# si:ch73-334d15.1 UDP-glucuronosyltransferase in Danio rerio

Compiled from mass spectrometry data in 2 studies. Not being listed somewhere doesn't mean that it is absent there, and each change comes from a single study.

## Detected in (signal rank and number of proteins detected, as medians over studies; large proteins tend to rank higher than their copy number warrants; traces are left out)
• larval trunk  rank 2600 of 6800 (1 study)
• atrium  rank 3200 of 5300 (1 study)
• ventricle  rank 3300 of 5000 (1 study)